# Uncharacterized protein (USMG5) in Gallus gallus [A0A1D5NVY0]

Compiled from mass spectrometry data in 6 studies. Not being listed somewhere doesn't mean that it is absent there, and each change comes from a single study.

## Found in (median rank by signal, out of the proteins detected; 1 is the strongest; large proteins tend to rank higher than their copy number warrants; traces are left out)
DT40 cells [rank 530 of 6100 (1 study)]
breast muscle [rank 380 of 1300 (1 study)]
brain [rank 1000 of 6300 (1 study)]
chondrogenic micromass culture [rank 1200 of 5900 (1 study)]
midbrain [rank 1600 of 5800 (1 study)]

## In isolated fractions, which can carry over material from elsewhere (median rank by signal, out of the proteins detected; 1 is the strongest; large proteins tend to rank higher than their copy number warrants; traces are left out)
pectoralis major muscle, sarcoplasmic reticulum [rank 500 of 1700 (1 study)]

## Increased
chondrogenic micromass cultures from chicken embryonic limb bud chondroprogenitor cells | day 6 vs day 1 of chondrogenic culture | 1.5-fold (n=3)